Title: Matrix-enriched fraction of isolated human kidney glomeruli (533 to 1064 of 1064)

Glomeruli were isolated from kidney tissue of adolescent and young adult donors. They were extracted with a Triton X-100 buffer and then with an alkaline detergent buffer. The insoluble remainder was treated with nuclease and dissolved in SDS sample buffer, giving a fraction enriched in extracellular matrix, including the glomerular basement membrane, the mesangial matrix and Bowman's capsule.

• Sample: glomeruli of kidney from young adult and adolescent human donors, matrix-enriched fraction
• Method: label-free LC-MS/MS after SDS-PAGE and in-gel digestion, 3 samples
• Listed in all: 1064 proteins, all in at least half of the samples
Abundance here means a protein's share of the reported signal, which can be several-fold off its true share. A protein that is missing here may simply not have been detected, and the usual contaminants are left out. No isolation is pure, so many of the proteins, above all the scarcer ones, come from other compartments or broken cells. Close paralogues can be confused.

533. H2BC1 [Q96A08] | 33 ppm
534. SERPINA3 [P01011] | 32 ppm
535. LDHD [Q86WU2] | 32 ppm
536. PDIA3 [B3KQT9] | 32 ppm
537. GSTP1 [P09211] | 32 ppm
538. DHRS4L2 [D5KJA1] | 32 ppm
539. IDH3A [B4DJB4] | 32 ppm
540. CNDP2 [B4DV28] | 32 ppm
541. RPL30 [E5RI99] | 32 ppm
542. IGKV3-20 [A2KBC2] | 32 ppm
543. DDX39A [B4DX78] | 32 ppm
544. SRP14 [P37108] | 32 ppm
545. NHERF2 [Q15599] | 32 ppm
546. RAB10 [P61026] | 31 ppm
547. KHK [P50053] | 31 ppm
548. RPS14 [P62263] | 31 ppm
549. ABCD3 [B4DL07] | 31 ppm
550. PCBP2 [F8VZX2] | 31 ppm
551. A2NB45 cold agglutinin FS-1 L-chain | 31 ppm
552. ACTR3 [P61158] | 31 ppm
553. ALDH7A1 [A0A1B0GTG2] | 30 ppm
554. ATP6V1H [Q9UI12] | 30 ppm
555. SLC4A4 [Q9Y6R1] | 30 ppm
556. YWHAZ [P63104] | 30 ppm
557. RPL35 [P42766] | 30 ppm
558. HNRNPF [P52597] | 30 ppm
559. CCT6A [B2R9K8] | 30 ppm
560. FBLN5 [G3V4U0] | 30 ppm
561. CXCL14 [O95715] | 30 ppm
562. DDX17 [A0A1W2PQ51] | 30 ppm
563. LRRC45 [Q96CN5] | 30 ppm
564. PDIA6 [Q15084] | 29 ppm
565. PDHA1 [P08559] | 29 ppm
566. HLA-C [P10321] | 29 ppm
567. RPS6 [P62753] | 29 ppm
568. MTHFD1 [P11586] | 29 ppm
569. PMVK [Q15126] | 29 ppm, seen in 2 of 3
570. APOC3 [P02656] | 29 ppm
571. TNS2 [Q63HR2] | 29 ppm
572. EIF4A3 [P38919] | 29 ppm
573. PARVA [J3KNQ4] | 29 ppm
574. CAPG [P40121] | 29 ppm
575. PRKAG1 [P54619] | 28 ppm
576. PIGR [P01833] | 28 ppm
577. GALK1 [P51570] | 28 ppm
578. HINT1 [P49773] | 28 ppm
579. FLOT2 [Q6FG43] | 28 ppm
580. RPS7 [P62081] | 28 ppm
581. DNAJB6 [A7UJ17] | 28 ppm
582. DEK [B4DFG0] | 28 ppm
583. TFAM [E5KSX8] | 28 ppm
584. EIF5A [I3L397] | 28 ppm
585. RAB2A [E9PKL7] | 27 ppm
586. HNRNPL [M0QXS5] | 27 ppm
587. C21orf33 [A0A0B4J2D5] | 27 ppm
588. SAR1A [Q6FID4] | 27 ppm
589. HINT2 [Q8WYJ5] | 27 ppm
590. MPRIP [Q6WCQ1] | 27 ppm
591. LIMS2 [B3KNZ3] | 27 ppm
592. CD9 [G8JLH6] | 27 ppm
593. PSAP [Q5BJH1] | 27 ppm
594. HMGCL [P35914] | 27 ppm
595. FTL [P02792] | 26 ppm
596. NDUFS8 [O00217] | 26 ppm
597. NDUFS7 [F5H5N1] | 26 ppm
598. HSPA12A [O43301] | 26 ppm
599. HNRNPA0 [Q13151] | 26 ppm, seen in 2 of 3
600. RPS27L [Q71UM5] | 26 ppm
601. COX6C [P09669] | 26 ppm
602. TMT1A [F8VQX6] | 26 ppm
603. FGF2 [A0A0A0MQV6] | 26 ppm
604. RUVBL1 [B5BUB1] | 26 ppm
605. BBOX1 [O75936] | 25 ppm
606. HOGA1 [Q86XE5] | 25 ppm
607. ATP5PB [P24539] | 25 ppm
608. CRTAC1 [Q9NQ79] | 25 ppm
609. CYB5R3 [Q6ZVI6] | 25 ppm
610. NONO [A8K525] | 25 ppm
611. DDX3X [O00571] | 25 ppm
612. BDH2 [Q9BUT1] | 25 ppm
613. IQGAP2 [Q13576] | 25 ppm
614. RPL9 [P32969] | 25 ppm
615. TOP1 [B9EG90] | 25 ppm
616. ACTG1 [Q562L9] | 25 ppm
617. ITIH5 [G5E9D8] | 25 ppm
618. SERPINA4 [B2R815] | 24 ppm
619. TUBAL3 [A6NHL2] | 24 ppm
620. ALDH1A1 [V9HVX6] | 24 ppm
621. RPS26P32 [Q75MH1] | 24 ppm
622. CAPZB [B2R7T8] | 24 ppm
623. BLMH [B4DXF3] | 24 ppm
624. CYC1 [Q8TBT6] | 24 ppm
625. HDHD3 [A0A024R837] | 24 ppm
626. CRYZ [C9JH92] | 24 ppm
627. SFXN1 [Q9H9B4] | 23 ppm
628. MSRA [Q9UJ68] | 23 ppm
629. MYL12B [O14950] | 23 ppm
630. SERPINF2 [P08697] | 23 ppm
631. ANXA5 [P08758] | 23 ppm
632. UGT1A9 [O60656] | 22 ppm
633. HNRNPA1 [F8W6I7] | 22 ppm
634. COX4I1 [P13073] | 22 ppm
635. YWHAH [Q04917] | 22 ppm
636. P0DOX6 Immunoglobulin mu heavy chain | 22 ppm
637. DNAJA3 [Q96EY1] | 22 ppm
638. CSNK2B [P67870] | 22 ppm
639. NARS [B4DN60] | 22 ppm
640. MDH1 [B8ZZ51] | 22 ppm
641. B4DLN1 cDNA FLJ60124, highly similar to Mitochondrial dicarboxylate carrier | 22 ppm
642. ATP5MK [Q96IX5] | 22 ppm
643. VPS35 [Q96QK1] | 22 ppm
644. ARG1 [P05089] | 22 ppm
645. PPIB [V9HWC6] | 21 ppm
646. NDUFB10 [H3BV16] | 21 ppm
647. HDGFL3 [Q9Y3E1] | 21 ppm
648. LEMD2 [Q8NC56] | 21 ppm
649. CRYL1 [Q9Y2S2] | 21 ppm
650. ST13P4 [Q8IZP2] | 21 ppm
651. EFHD1 [Q53SA2] | 21 ppm
652. PLPP3 [O14495] | 21 ppm
653. CSNK2A1 [E7EU96] | 21 ppm
654. NME2 [P22392] | 20 ppm
655. MAOA [Q53EZ0] | 20 ppm
656. SNX12 [A0A087X0R6] | 20 ppm
657. HKDC1 [A8K4Q9] | 20 ppm
658. AIF1L [B7Z6K5] | 20 ppm
659. NUBPL [Q8TB37] | 20 ppm
660. RAB18 [Q9NP72] | 20 ppm
661. CCT7 [Q99832] | 20 ppm
662. MAOB [P27338] | 20 ppm
663. DPYSL2 [Q16555] | 20 ppm
664. BLVRB [P30043] | 20 ppm
665. PDLIM5 [Q59FC9] | 20 ppm
666. PURA [Q00577] | 20 ppm
667. RPL28 [H0YKD8] | 20 ppm
668. V-kappa-3 [A0N5G5] | 20 ppm
669. CGNL1 [Q0VF96] | 20 ppm
670. GRHPR [Q5M7Z5] | 20 ppm
671. BST2 [Q10589] | 20 ppm
672. DNAJB1 [M0R080] | 20 ppm
673. BHMT2 [Q9H2M3] | 20 ppm
674. RAN [B5MDF5] | 20 ppm
675. SHMT2 [B4DP88] | 20 ppm
676. DDT [P30046] | 20 ppm
677. MAMDC2 [B4E320] | 20 ppm
678. TARDBP [A0A087X260] | 20 ppm
679. IGKV3-15 [P01624] | 19 ppm
680. ACTR2 [P61160] | 19 ppm
681. HNRNPUL2-BSCL2 [H3BQZ7] | 19 ppm
682. SAFB2 [Q14151] | 19 ppm
683. FABP5 [Q01469] | 19 ppm
684. CDH16 [O75309] | 19 ppm
685. ATP5PD [F5H608] | 19 ppm
686. PDHB [P11177] | 19 ppm
687. HADH [Q16836] | 19 ppm
688. TAF15 [Q92804] | 19 ppm
689. VCAN [P13611] | 19 ppm
690. ANXA4 [P09525] | 19 ppm
691. S100A16 [Q96FQ6] | 19 ppm
692. PRKAA1 [Q13131] | 19 ppm
693. FCN2 [Q15485] | 19 ppm
694. TRA2A [Q13595] | 19 ppm
695. F9 [P00740] | 19 ppm
696. UBE2D3 [H9KV45] | 19 ppm
697. RHOC [Q5JR08] | 18 ppm
698. ANXA11 [B7Z6L0] | 18 ppm
699. LGALS2 [Q6PIT8] | 18 ppm, seen in 2 of 3
700. OCIAD2 [Q56VL3] | 18 ppm
701. ALDH3A2 [P51648] | 18 ppm
702. RAB14 [X6RFL8] | 18 ppm
703. STAT3 [P40763] | 18 ppm
704. ATP6V0A1 [Q53X12] | 18 ppm
705. SUN1 [A7MCZ7] | 18 ppm
706. NDUFB1 [O75438] | 18 ppm
707. CTNNB1 [B4DL06] | 18 ppm
708. U2AF1 [Q01081] | 18 ppm
709. ACTR1A [B4DM97] | 18 ppm
710. ATP6V0D1 [F5GYQ1] | 18 ppm
711. CS [O75390] | 17 ppm
712. FH [P07954] | 17 ppm
713. NDUFA5 [Q16718] | 17 ppm
714. SRI [P30626] | 17 ppm
715. CCT5 [B4DDU6] | 17 ppm
716. UBE2N [P61088] | 17 ppm
717. NCL [B3KM80] | 17 ppm
718. THSD4 [Q6ZMP0] | 17 ppm
719. RAB7L1 [B2R7I9] | 17 ppm
720. LDHA [P00338] | 17 ppm
721. DNAJA1 [P31689] | 17 ppm
722. NDUFA6 [P56556] | 17 ppm
723. DMGDH [Q9UI17] | 17 ppm
724. ARPC4 [P59998] | 17 ppm
725. EPB41L1 [A0A0C4DH22] | 17 ppm
726. ATAD3A [H0Y2W2] | 17 ppm
727. PRPF8 [Q6P2Q9] | 17 ppm
728. GRB2 [Q6ICN0] | 17 ppm
729. FABP1 [Q05CP7] | 17 ppm
730. FN3K [Q9H479] | 16 ppm
731. CISD1 [Q9NZ45] | 16 ppm
732. AK3 [Q9UIJ7] | 16 ppm
733. NCCRP1 [Q6ZVX7] | 16 ppm
734. PLPBP [O94903] | 16 ppm
735. LANCL1 [Q6FHH6] | 16 ppm
736. B4DJ30 cDNA FLJ61290, highly similar to Neutral alpha-glucosidase AB | 16 ppm
737. SULT1C2 [O00338] | 16 ppm
738. AHCY [P23526] | 16 ppm, seen in 2 of 3
739. SLC27A2 [O14975] | 16 ppm
740. CHMP4A [E9PQ80] | 16 ppm
741. PFN2 [B4DNH1] | 16 ppm
742. SLC44A2 [A0A088QF11] | 16 ppm
743. HSD17B8 [Q92506] | 15 ppm
744. GDI2 [B4DLV7] | 15 ppm
745. EMX1 [Q04741] | 15 ppm
746. AHNAK [Q09666] | 15 ppm
747. PLG [B2R7F8] | 15 ppm
748. ANGPTL6 [Q8NI99] | 15 ppm, seen in 2 of 3
749. HNRNPA3 [P51991] | 15 ppm
750. CHMP3 [Q9Y3E7] | 15 ppm
751. COL16A1 [Q07092] | 15 ppm
752. S6B2A1 IgG L chain | 15 ppm
753. YWHAQ [P27348] | 15 ppm
754. RTN4 [A6XGP7] | 15 ppm
755. ALDOA [P04075] | 15 ppm
756. UGP2 [E7EUC7] | 15 ppm
757. HSPA12B [B7ZLP2] | 15 ppm
758. RARS [B4DXW6] | 15 ppm
759. ASAH1 [D3DSQ1] | 15 ppm
760. ACSM2A [Q08AH3] | 15 ppm
761. PNP [Q8N7G1] | 15 ppm
762. TMEM43 [Q9BTV4] | 15 ppm
763. CFH [A0A024R962] | 15 ppm
764. APOH [D9IWP9] | 14 ppm
765. NEDD4 [H0Y8X6] | 14 ppm
766. UQCRFS1 [P47985] | 14 ppm
767. A0A087WU70 Carbohydrate sulfotransferase | 14 ppm
768. ITM2B [Q9NX12] | 14 ppm
769. POLDIP2 [Q9Y2S7] | 14 ppm
770. AZU1 [P20160] | 14 ppm
771. ARL8B [B4E1J8] | 14 ppm
772. CAP1 [B4DI38] | 14 ppm
773. CLEC18B [Q6UXF7] | 14 ppm
774. MAPK1 [P28482] | 14 ppm
775. PTGDS [P41222] | 14 ppm
776. ACOT7 [K7EKP8] | 14 ppm
777. JCHAIN [D6RD17] | 14 ppm
778. RPN1 [Q53EP4] | 14 ppm
779. PSMA6 [G3V3U4] | 14 ppm
780. PNN [A8K964] | 14 ppm, seen in 2 of 3
781. AGMAT [Q9BSE5] | 14 ppm
782. COASY [Q13057] | 14 ppm
783. CLPX [O76031] | 14 ppm
784. MFAP2 [P55001] | 14 ppm
785. ARL1 [F8VYN9] | 14 ppm
786. L2HGDH [A8K9B2] | 14 ppm
787. SEC23A [F5H365] | 13 ppm
788. RSL1D1 [O76021] | 13 ppm
789. ITIH4 [B2RMS9] | 13 ppm
790. BLOC1S5-TXNDC5 [Q86UY0] | 13 ppm
791. RACK1 [H0YAF8] | 13 ppm
792. SYPL1 [C9JYN0] | 13 ppm
793. SNTB2 [Q13425] | 13 ppm
794. ECHDC1 [Q9NTX5] | 13 ppm
795. P4HB [B4DNL5] | 13 ppm
796. A0A024RB27 hCG24991, isoform CRA_a | 12 ppm
797. MPST [P25325] | 12 ppm
798. HNRNPUL1 [M0R3F1] | 12 ppm
799. GNAI1 [P63096] | 12 ppm
800. EMD [P50402] | 12 ppm, seen in 2 of 3
801. DNAJA2 [O60884] | 12 ppm
802. PBLD [P30039] | 12 ppm
803. PKP1 [Q13835] | 12 ppm
804. MTCH1 [A4FVA6] | 12 ppm
805. CCAR2 [Q8N163] | 12 ppm
806. ABAT [H3BNQ7] | 12 ppm
807. PICALM [A8K5U9] | 12 ppm
808. NDUFA2 [O43678] | 12 ppm
809. AHSG [B7Z556] | 12 ppm
810. MYL6B [P14649] | 12 ppm
811. ITCH [B4DN85] | 12 ppm, seen in 2 of 3
812. ATP5ME [P56385] | 12 ppm
813. C1QTNF5 [Q9BXJ0] | 12 ppm
814. BPHL [Q86WA6] | 12 ppm
815. COL14A1 [Q05707] | 12 ppm
816. LAMA3 [A0A0A0MSA0] | 12 ppm
817. PGAM1 [P18669] | 12 ppm
818. TRIM28 [B2R8R5] | 12 ppm
819. ISOC2 [Q96AB3] | 12 ppm
820. SEPTIN11 [D6RER5] | 12 ppm
821. RBM39 [B4DRA0] | 11 ppm, seen in 2 of 3
822. CPA3 [P15088] | 11 ppm, seen in 2 of 3
823. MAT2A [B4DEX8] | 11 ppm
824. VAT1 [Q99536] | 11 ppm
825. SIRT3 [Q9NTG7] | 11 ppm
826. DDX1 [Q92499] | 11 ppm
827. ARL2 [P36404] | 11 ppm
828. MUT [B2R6K1] | 11 ppm
829. CDH1 [Q9UII7] | 11 ppm
830. RDX [Q05CU6] | 11 ppm
831. CAMK2D [Q13557] | 11 ppm
832. RPLP2 [P05387] | 11 ppm
833. KRAS [I1SRC5] | 11 ppm
834. SPP2 [Q13103] | 11 ppm
835. CSRP1 [E9PP21] | 11 ppm
836. MAIP1 [Q8WWC4] | 11 ppm
837. FBL [M0R299] | 10 ppm
838. PRPF6 [O94906] | 10 ppm
839. ARHGAP1 [B4DPZ4] | 10 ppm
840. TACO1 [Q8N9Q7] | 10 ppm
841. H3-7 [Q5TEC6] | 10 ppm
842. ALDH5A1 [X5DNC0] | 10 ppm
843. POF1B [Q8WVV4] | 10 ppm
844. GAR1 [Q9NY12] | 10 ppm
845. CGN [Q9P2M7] | 10 ppm
846. IGHG4 [P01861] | 10 ppm
847. LANCL2 [B3KTN5] | 10 ppm
848. SQOR [Q9Y6N5] | 10 ppm
849. PECR [Q9BY49] | 10 ppm
850. A0A087WUQ6 Glutathione peroxidase | 10 ppm
851. DARS2 [Q6PI48] | 10 ppm
852. ITGAV [P06756] | 10 ppm
853. PRDX5 [P30044] | 10 ppm
854. P0DOX2 Immunoglobulin alpha-2 heavy chain | 9.9 ppm
855. DARS [D3DP78] | 9.7 ppm
856. CPM [P14384] | 9.7 ppm
857. TSFM [B4DHY8] | 9.6 ppm
858. Q0ZCH9 immunglobulin heavy chain variable region | 9.6 ppm
859. ATP2A2 [P16615] | 9.6 ppm
860. CBX3 [Q13185] | 9.6 ppm
861. GIMAP1 [Q8WWP7] | 9.5 ppm
862. DDOST [P39656] | 9.4 ppm
863. RAP1B [P61224] | 9.4 ppm
864. NUDT16L1 [B2RD96] | 9.3 ppm
865. TJP1 [A0A087X0K9] | 9.1 ppm
866. COX5B [Q6FHJ9] | 9.1 ppm
867. PDCD6 [A0A024QZ42] | 9 ppm
868. IGHG3 [Q5EBM2] | 9 ppm
869. SNRNP200 [A4FU77] | 9 ppm
870. SNRPE [P62304] | 8.9 ppm
871. CBR4 [Q8N4T8] | 8.9 ppm
872. KNG1 [D3DNU8] | 8.8 ppm
873. NAPSA [O96009] | 8.8 ppm
874. CETN2 [P41208] | 8.7 ppm, seen in 2 of 3
875. NSF [D3DXJ4] | 8.7 ppm
876. PPA2 [Q9H2U2] | 8.7 ppm
877. CYP27A1 [Q02318] | 8.7 ppm
878. CFD [Q6FHW3] | 8.6 ppm
879. UGDH [O60701] | 8.6 ppm
880. EPHX2 [B4DFE9] | 8.4 ppm
881. CD14 [B2R888] | 8.4 ppm
882. RNASE3 [P12724] | 8.4 ppm
883. MYO18A [Q92614] | 8.4 ppm
884. ABHD10 [Q9NUJ1] | 8.3 ppm
885. RBM14 [Q96PK6] | 8.2 ppm, seen in 2 of 3
886. PACSIN2 [A0A024R4X1] | 8.2 ppm
887. AZGP1 [P25311] | 8.1 ppm
888. RUVBL2 [Q9Y230] | 8.1 ppm
889. HMGCS2 [P54868] | 8.1 ppm, seen in 2 of 3
890. PSME1 [H0YKK6] | 8 ppm
891. COPB1 [P53618] | 8 ppm
892. PLS1 [Q14651] | 7.9 ppm
893. PPA1 [Q15181] | 7.7 ppm
894. SF3B1 [O75533] | 7.7 ppm
895. APOD [C9JF17] | 7.7 ppm
896. MRPS16 [A6ND22] | 7.7 ppm
897. A0A193CHR0 10E8 heavy chain variable region | 7.6 ppm
898. CA4 [P22748] | 7.6 ppm
899. BCKDK [H3BS02] | 7.6 ppm
900. A0A125QYY5 GCT-A9 light chain variable region | 7.5 ppm
901. ODF2 [Q5BJF6] | 7.5 ppm
902. CACNA2D1 [Q9UIU0] | 7.5 ppm
903. CAND1 [A0A0C4DGH5] | 7.4 ppm
904. NOP58 [Q9Y2X3] | 7.4 ppm
905. CAPN1 [B4DWH5] | 7.3 ppm
906. GLIPR2 [B4DQC5] | 7.3 ppm
907. EIF6 [P56537] | 7.2 ppm
908. MRPS21 [P82921] | 7.2 ppm, seen in 2 of 3
909. IBA57 [Q5T440] | 7.1 ppm
910. ECM1 [C8CHS3] | 7.1 ppm
911. GYS1 [Q53ER0] | 7.1 ppm
912. EPB41L2 [E9PK52] | 7.1 ppm
913. AIMP2 [Q13155] | 7.1 ppm
914. UTRN [P46939] | 7 ppm, seen in 2 of 3
915. AMACR [B3KM26] | 7 ppm
916. EPS8L2 [Q9H6S3] | 7 ppm, seen in 2 of 3
917. KIF5B [P33176] | 7 ppm
918. UBE2L3 [P68036] | 6.9 ppm
919. OPA1 [E5KLM0] | 6.9 ppm
920. ITIH1 [B7Z539] | 6.9 ppm
921. PCCB [C9JQS9] | 6.9 ppm
922. EHD2 [B4DLA1] | 6.8 ppm, seen in 2 of 3
923. SEC24C [B4DSN3] | 6.8 ppm, seen in 2 of 3
924. ALDH8A1 [Q9H2A2] | 6.8 ppm
925. ATP6V1B1 [B4DWH7] | 6.8 ppm
926. F13A1 [B2R6V9] | 6.7 ppm
927. AKR7A2 [O43488] | 6.6 ppm
928. SPR [P35270] | 6.6 ppm
929. COQ8A [Q8NI60] | 6.6 ppm
930. TIMM44 [O43615] | 6.5 ppm
931. CRYM [Q14894] | 6.4 ppm
932. LMO7 [E9PMS6] | 6.4 ppm, seen in 2 of 3
933. UQCRB [B2R4A2] | 6.4 ppm
934. TNPO1 [Q92973] | 6.4 ppm
935. SLC3A2 [F5GZS6] | 6.4 ppm
936. PPP2R2A [Q56VW8] | 6.3 ppm
937. ALDH9A1 [B4DE91] | 6.3 ppm
938. TOMM40 [O96008] | 6.2 ppm
939. CAPZA1 [A8K0T9] | 6.2 ppm
940. GPI [A0A0J9YYH3] | 6.2 ppm, seen in 2 of 3
941. PAH [J3KND8] | 6 ppm
942. EFTUD2 [B3KX19] | 6 ppm
943. EPRS [H6WCP5] | 6 ppm
944. CAPNS1 [P04632] | 5.8 ppm
945. BAG2 [O95816] | 5.8 ppm, seen in 2 of 3
946. ACSL4 [B4DH39] | 5.8 ppm
947. CMPK1 [P30085] | 5.8 ppm
948. NDRG1 [Q597H1] | 5.7 ppm
949. DNAJB9 [Q9UBS3] | 5.7 ppm, seen in 2 of 3
950. TRIP6 [Q71V88] | 5.6 ppm, seen in 2 of 3
951. EPB41L5 [Q9HCM4] | 5.6 ppm
952. AP1M1 [B4DN99] | 5.6 ppm
953. SAT2 [Q502X4] | 5.5 ppm
954. PRPF19 [Q9UMS4] | 5.5 ppm
955. HLA-DPA1 [P20036] | 5.5 ppm
956. XPC [D9I4E1] | 5.4 ppm
957. CAMK2G [Q5SWX3] | 5.4 ppm, seen in 2 of 3
958. TUBB3 [B2RBD5] | 5.4 ppm
959. LACTB [P83111] | 5.4 ppm
960. TECR [B3KM97] | 5.3 ppm
961. DBN1 [Q16643] | 5.3 ppm, seen in 2 of 3
962. DHX15 [B4E0S6] | 5.3 ppm
963. H0YAC6 Lipopolysaccharide-responsive and beige-like anchor protein | 5.2 ppm, seen in 2 of 3
964. ATP6V0A4 [Q96N91] | 5.2 ppm
965. A0A0A0MRD9 Haptoglobin-related protein | 5.2 ppm, seen in 2 of 3
966. GFM1 [E5KND7] | 5.2 ppm
967. U2AF2 [B5BU25] | 5.1 ppm, seen in 2 of 3
968. SEC13 [A8MXL6] | 5 ppm
969. FARP1 [C9JME2] | 4.9 ppm
970. NRF1 [C9JP85] | 4.9 ppm
971. OSBP [B4DR25] | 4.8 ppm
972. SYNE2 [Q8WXH0] | 4.8 ppm, seen in 2 of 3
973. PSMC3 [P17980] | 4.7 ppm
974. ATP6V1C1 [P21283] | 4.6 ppm, seen in 2 of 3
975. MYL3 [P08590] | 4.5 ppm
976. MRPS27 [B4DKI9] | 4.5 ppm
977. KHDRBS1 [B2R7B5] | 4.4 ppm
978. AP2A1 [O95782] | 4.4 ppm
979. GNAI3 [P08754] | 4.4 ppm
980. EXOC3L2 [Q2M3D2] | 4.4 ppm, seen in 2 of 3
981. OGDHL [Q9ULD0] | 4.4 ppm, seen in 2 of 3
982. SPTBN2 [O15020] | 4.3 ppm
983. TUBB2B [Q9BVA1] | 4.2 ppm, seen in 2 of 3
984. DUSP23 [Q9BVJ7] | 4.2 ppm, seen in 2 of 3
985. RAB15 [P59190] | 4.2 ppm, seen in 2 of 3
986. MUC1 [A5YRV0] | 4.2 ppm, seen in 2 of 3
987. XPNPEP2 [B7ZLM6] | 4.2 ppm, seen in 2 of 3
988. HTRA1 [B3KRN4] | 4.1 ppm
989. Q6GMV8 Ig-like domain-containing protein | 4 ppm
990. KCTD12 [B3KY04] | 4 ppm
991. SMARCA5 [O60264] | 4 ppm, seen in 2 of 3
992. FLII [B4DIX0] | 4 ppm
993. YWHAG [B4DE78] | 3.9 ppm
994. SCP2 [B2R761] | 3.9 ppm
995. RAB21 [Q96GX3] | 3.9 ppm
996. IGKV3D-20 [A0A0C4DH25] | 3.8 ppm
997. MYO7B [Q6PIF6] | 3.8 ppm
998. NCOA5 [Q9HCD5] | 3.8 ppm, seen in 2 of 3
999. ZBTB20 [B2RCW4] | 3.7 ppm, seen in 2 of 3
1000. HAO2 [Q9NYQ3] | 3.7 ppm
1001. ARF5 [B4DLJ3] | 3.7 ppm, seen in 2 of 3
1002. SOD2 [Q7Z7M4] | 3.7 ppm, seen in 2 of 3
1003. NUP210 [Q8TEM1] | 3.7 ppm, seen in 2 of 3
1004. DDX39B [Q5STU3] | 3.7 ppm, seen in 2 of 3
1005. EHD1 [B4DTR4] | 3.7 ppm
1006. H0YJW9 Uncharacterized protein | 3.7 ppm, seen in 2 of 3
1007. CMA1 [P23946] | 3.6 ppm, seen in 2 of 3
1008. GTPBP4 [Q9BZE4] | 3.6 ppm
1009. PLA2G2A [P14555] | 3.6 ppm
1010. K7EJH8 Alpha-actinin-4 | 3.6 ppm, seen in 2 of 3
1011. COQ9 [H3BNT2] | 3.6 ppm, seen in 2 of 3
1012. ACAN [P16112] | 3.5 ppm, seen in 2 of 3
1013. IGHG1 [Q6N089] | 3.5 ppm
1014. HARS2 [B4DDN8] | 3.5 ppm
1015. SPRYD4 [Q8WW59] | 3.4 ppm, seen in 2 of 3
1016. GSR [P00390] | 3.4 ppm, seen in 2 of 3
1017. GLYCTK [Q8IVS8] | 3.4 ppm, seen in 2 of 3
1018. ECI1 [P42126] | 3.3 ppm, seen in 2 of 3
1019. CLIC5 [B2RAZ0] | 3.3 ppm
1020. AP3D1 [Q6PK82] | 3.3 ppm, seen in 2 of 3
1021. YWHAB [P31946] | 3.2 ppm, seen in 2 of 3
1022. AP1G1 [B3KXW5] | 3.2 ppm
1023. TEFM [Q96QE5] | 3.2 ppm
1024. TMLHE [Q9NVH6] | 3.2 ppm, seen in 2 of 3
1025. PPP1CB [P62140] | 3.1 ppm, seen in 2 of 3
1026. GNPDA1 [P46926] | 3 ppm, seen in 2 of 3
1027. C1QB [A0A0A0MSV6] | 2.9 ppm, seen in 2 of 3
1028. PFKM [P08237] | 2.8 ppm, seen in 2 of 3
1029. ALDH1A2 [H0YMG7] | 2.8 ppm, seen in 2 of 3
1030. ACADS [P16219] | 2.8 ppm, seen in 2 of 3
1031. THNSL1 [Q8IYQ7] | 2.8 ppm, seen in 2 of 3
1032. AP1B1 [Q10567] | 2.7 ppm, seen in 2 of 3
1033. ALDH18A1 [P54886] | 2.5 ppm, seen in 2 of 3
1034. MRPL22 [Q9NWU5] | 2.5 ppm, seen in 2 of 3
1035. SAP18 [H7BZW6] | 2.5 ppm
1036. LBP [P18428] | 2.5 ppm
1037. MRPL44 [Q9H9J2] | 2.5 ppm
1038. TOP2B [Q02880] | 2.4 ppm
1039. LAMA1 [P25391] | 2.4 ppm, seen in 2 of 3
1040. LUC7L3 [A8K3C5] | 2.4 ppm, seen in 2 of 3
1041. RRAS2 [P62070] | 2.3 ppm, seen in 2 of 3
1042. WASHC4 [Q2M389] | 2.2 ppm, seen in 2 of 3
1043. FASTKD5 [Q7L8L6] | 2.2 ppm, seen in 2 of 3
1044. CFHR2 [P36980] | 2.1 ppm, seen in 2 of 3
1045. RAB5B [F8VUA5] | 2.1 ppm, seen in 2 of 3
1046. ILF2 [F4ZW63] | 2.1 ppm, seen in 2 of 3
1047. PRODH [O43272] | 2.1 ppm, seen in 2 of 3
1048. EARS2 [Q5JPH6] | 2.1 ppm, seen in 2 of 3
1049. OAT [P04181] | 2.1 ppm, seen in 2 of 3
1050. EIF4A2 [E7EQG2] | 2.1 ppm, seen in 2 of 3
1051. RBM12B [B9ZVT1] | 2 ppm, seen in 2 of 3
1052. IGHV3OR16-12 [A0A075B7B8] | 2 ppm, seen in 2 of 3
1053. S6BGF5 IgG H chain | 2 ppm, seen in 2 of 3
1054. SMC1A [Q14683] | 1.8 ppm
1055. ABCE1 [P61221] | 1.8 ppm, seen in 2 of 3
1056. VWF [P04275] | 1.8 ppm, seen in 2 of 3
1057. PKLR [Q16715] | 1.7 ppm, seen in 2 of 3
1058. KPNB1 [Q14974] | 1.7 ppm, seen in 2 of 3
1059. OLFML1 [Q5HYE3] | 1.6 ppm, seen in 2 of 3
1060. RBMX [H3BT71] | 1.4 ppm, seen in 2 of 3
1061. A2J1N0 Rheumatoid factor RF-IP14 | 1.4 ppm, seen in 2 of 3
1062. A0A5E4 Ig-like domain-containing protein | 1.3 ppm, seen in 2 of 3
1063. SAA2 [P0DJI9] | 1.1 ppm, seen in 2 of 3
1064. SUGP2 [A0A024R7K0] | 0.74 ppm, seen in 2 of 3